## Uncharacterized protein (PF3D7_1128900) in Plasmodium falciparum [A0A143ZYW1]

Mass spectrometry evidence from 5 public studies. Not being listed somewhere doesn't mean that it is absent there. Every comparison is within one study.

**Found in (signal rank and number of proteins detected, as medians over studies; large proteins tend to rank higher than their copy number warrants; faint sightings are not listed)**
cultured cells (Plasmodium falciparum with Homo sapiens) [no. 1400 of 2500 (1 study)]
gametocytes [no. 1900 of 4300 (1 study)]
cultured cells [no. 2500 of 3900 (2 studies, 2300 to 2700)]

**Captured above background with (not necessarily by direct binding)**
PhIL1-BirA-GFP with biotin vs wild-type 3D7 with biotin [streptavidin pull-downs from Plasmodium falciparum PfPhIL1-BirA-GFP blood-stage parasites vs streptavidin pull-downs from Plasmodium falciparum 3D7 blood-stage parasites]: 3.7× (n=2)
PfFBXO1-TurboID with biotin vs without biotin [streptavidin pull-downs from PfFBXO1-TurboID Plasmodium falciparum schizonts]: quantified only in biotin (n=3)